**SNX16 Sorting nexin-16, Homo sapiens**

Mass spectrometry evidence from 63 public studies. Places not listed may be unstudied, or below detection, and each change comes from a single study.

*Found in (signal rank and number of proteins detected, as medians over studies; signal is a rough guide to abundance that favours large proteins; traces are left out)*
• blastocyst  no. 2200 of 5800 (1 study)
• Hs 578T cells  no. 2500 of 5600 (2 studies, 1800 to 3200)
• colon cancer cells  no. 2900 of 6100 (1 study)
• cancer cell lines  no. 3200 of 7300 (1 study)
• OVCAR-8 cells  no. 3200 of 6300 (2 studies, 2400 to 3900)
• mammary xenograft tumor (Homo sapiens with Mus musculus)  no. 3800 of 8300 (1 study)
• iPSC-derived retinal pigment epithelium  no. 3800 of 7600 (1 study)
• MCF7 cells  no. 4000 of 7000 (2 studies, 2600 to 5400)
• RKO cells  no. 4100 of 7300 (1 study)
• A2780 cells  no. 4600 of 7600 (2 studies, 3900 to 5300)
• PANC-1 cells  no. 4900 of 8400 (1 study)
• LM2 cells  no. 4500 of 7100 (1 study)
• iPSC-derived cardiomyocytes  no. 4400 of 6500 (1 study)
• MDA-MB-231 cells  no. 4800 of 7900 (6 studies, 2800 to 6400)
• A549 cells (Homo sapiens with Influenza A virus)  no. 5100 of 8600 (1 study)
• fibroblasts (Homo sapiens with Murine respirovirus)  no. 5000 of 7300 (1 study)
• fibroblasts  no. 5000 of 7300 (1 study)
• KBM-7 cells  no. 5200 of 7500 (1 study)
• BT-549 cells  no. 5200 of 7500 (1 study)
• U2OS cells  no. 5700 of 8700 (1 study)
• JJN-3 cells  no. 5600 of 8400 (1 study)
• Huh7 cells  no. 6300 of 10000 (2 studies, 5200 to 7300)
• HCT116 cells  no. 6000 of 9100 (2 studies, 4900 to 7000)
• lentoid bodies  no. 5900 of 8700 (1 study)
• 1321N1 cells  no. 6700 of 11000 (1 study)
• PC-3 cells  no. 6200 of 9000 (1 study)
• LS180 cells  no. 6900 of 11000 (1 study)

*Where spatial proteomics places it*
• cytosol, including cytoskeleton  U251 cells
• lysosome  iNeurons

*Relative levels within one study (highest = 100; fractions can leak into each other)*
• HCC1419 cells 100, HCC38 cells 21, BT-20 cells 19, HCC1143 cells 18, down to SUM149PT cells 14
• SUP-B15 cells 100, MOLT-3 cells 62, COG-LL-394h cells 58, A3 cells 56, down to COG-LL-356h cells 21

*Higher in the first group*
• cultured human cells; covalent PIN1 inhibitor CL41 vs DMSO: 1.5× (n=2)
• cultured human cells; covalent PIN1 inhibitor CL71 vs DMSO: 1.7× (n=2)
• cultured human cells; covalent PIN1 inhibitor CL74 vs DMSO: 1.4× (n=2)
• cultured human cells (FamB set); Torin plus ATR inhibitor vs Torin alone: 1.4× (n=4)
• cultured human cells; FBL knockdown vs scrambled control, 48 h: 1.3× (n=3)
• cultured human cells; FBL knockdown vs scrambled control, 96 h: 1.6× (n=3)
• human DU145 prostate cancer cells; menadione vs untreated: 2.3× (n=4)
• patient-derived GNS166 glioma stem cells cultured as adherent neural stem cell cultures; 5 µM FRB56 vs untreated: 2.3× (n=4)
• human hiPSC-derived Ngn2-induced neurons vs human hiPSCs; Ngn2-induced neurons (18 days) vs hiPSCs: 8.2× (n=2)
• H9 human embryonic stem cells differentiating into induced neurons by NGN2 induction; day 1 vs day 0 of neuronal differentiation: 2.1× (n=2)
• H9 human embryonic stem cells differentiating into induced neurons by NGN2 induction; day 2 vs day 0 of neuronal differentiation: 2.2× (n=2)
• human iPSC-derived cells carrying doxycycline-inducible NGN2, cultured feeder-free; day 7 of neuronal induction vs undifferentiated iPSCs: 2.9× (n=3)
• human iPSC-derived cells carrying doxycycline-inducible NGN2, cultured feeder-free; day 14 of neuronal induction vs undifferentiated iPSCs: 2.5× (n=3)
• human iPSC-derived cardiomyocytes; day 60 vs day 5 of maturation, cTnC D65A mutant: 4.6× (n=3)
• human Ff-I01 iPSCs differentiated into hepatocyte-like cells in 2D culture; day 4 of differentiation vs day 0 iPSCs: 3.3× (n=2)
• human Ff-I01 iPSCs differentiated into hepatocyte-like cells in 2D culture; day 7 of differentiation vs day 0 iPSCs: 2.6× (n=3)
• human Ff-I01 iPSCs differentiated into hepatocyte-like cells in 2D culture; day 9 of differentiation vs day 0 iPSCs: 1.9× (n=3)
• human Ff-I01 iPSCs differentiated into hepatocyte-like cells in 2D culture; day 11 of differentiation vs day 0 iPSCs: 1.5× (n=3)
• lysosomes isolated by Lyso-IP from human K562 CRISPRi cells (total lysosomal extract); MYLIP knockdown vs non-targeting control: 1.7× (n=3)
• human LNCaP prostate cancer cells vs human RWPE-1 benign prostate epithelial cells; LNCaP prostate cancer cells vs benign RWPE-1 cells, both in MEM: quantified only in LNCaP (n=3)
• human LNCaP cells grown in charcoal-stripped serum medium; 10 nM R1881 vs ethanol vehicle: 1.7× (n=3)
• human MIA PaCa-2 pancreatic cancer cells; JPH203 plus MK-2206 vs JPH203 alone: 1.4× (n=3)
• human PaTu-8902 pancreatic cancer cells; 500 nM brequinar (7 days) vs DMSO: 1.6× (n=3)
• human PaTu-8902 pancreatic cancer cells; 5 uM brequinar (7 days) vs DMSO: 2× (n=3)
• in vitro differentiated human SGBS adipocytes; rosiglitazone vs DMSO (8 days): 1.9× (n=3)
• in vitro differentiated human SGBS adipocytes; 10 µM TBBPS vs DMSO (8 days): 2.1× (n=4)
• in vitro differentiated human SGBS adipocytes; 10 µM TCBPS vs DMSO (8 days): 1.6× (n=4)

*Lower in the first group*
• human clear cell renal cell carcinoma (ccRCC) cell line cells; STBD1 siRNA knockdown vs control siRNA: 1.7× (n=3)
• H9 human embryonic stem cells differentiating into induced neurons by NGN2 induction; day 6 vs day 0 of neuronal differentiation: 1.4× (n=2)
• H9 human embryonic stem cells differentiating into induced neurons by NGN2 induction; day 8 vs day 0 of neuronal differentiation: 1.4× (n=2)
• human induced pluripotent stem cells 201B7 vs human dermal fibroblasts HDF1388 in culture; iPSC 201B7 vs parental dermal fibroblasts: 5.2× (n=3)

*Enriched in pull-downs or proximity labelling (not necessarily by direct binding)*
• streptavidin pull-downs from human HEK293T (Flp-In T-REx 293) cells with tetracycline-induced expression of the biotin ligase BirA*, grown with biotin; PSMA4-BirA* pull-down vs BirA* alone: 5.1× (n=4)
• streptavidin pull-downs from human HEK293T (Flp-In T-REx 293) cells with tetracycline-induced expression of the biotin ligase BirA*, grown with biotin; PSMC2-BirA* pull-down vs BirA* alone: 8.3× (n=4)
• streptavidin pull-downs of APEX2-biotinylated proteins from human HEK293T cells; late endosome/lysosome APEX2 (LAMTOR1) vs cytosolic APEX2 (NES): 3.1× (n=3)
• anti-His magnetic bead pull-downs from lysates of human Huh7 cells; His-VHHp62 pull-down vs beads without VHHp62: quantified only in WT VHHp62 (n=3)

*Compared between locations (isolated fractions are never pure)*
• Homo sapiens CD4+ T cells; nucleus vs cytosol, resting cells: 3.8× lower (n=3)
• Homo sapiens CD4+ T cells; membrane/organelle fraction vs cytosol, resting cells: 2.2× lower (n=3)
• Homo sapiens; immortalized HCMEC/D3 cells vs primary HBMVEC: 2.2× lower (n=3)

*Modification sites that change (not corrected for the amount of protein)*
• S286 phosphorylation (P57768): washed blood platelets from healthy adult volunteers; CRP-XL (10 µg/ml, 5 min) vs resting: 1.3× lower (n=5)
• S286 phosphorylation (P57768): human MIA PaCa-2 pancreatic cancer cells; MRTX1257 (24 h) vs DMSO: 1.4× higher (n=4)
• S29 phosphorylation (P57768): human HaCaT cells; 10% serum (10 min) vs untreated: 1.7× higher (n=4)
• S29 phosphorylation (P57768): human retinal pigment epithelial cells; okadaic acid vs untreated: 1.6× lower (n=3)
• S29 phosphorylation (P57768): differentiated human SGBS adipocytes at day 12; 2 µM rosiglitazone vs solvent control: 3.9× higher (n=4)
• S29 phosphorylation (P57768): differentiated human SGBS adipocytes at day 12 vs human SGBS preadipocytes; differentiated adipocytes (solvent) vs preadipocytes: quantified only in solvent (n=4)
• S70 phosphorylation (P57768): human DLD-1 cells; 10% serum (10 min) vs untreated: 110× higher (n=4)
• T109 phosphorylation (P57768): differentiated human SGBS adipocytes at day 12; 2 µM rosiglitazone vs solvent control: 5.4× higher (n=4)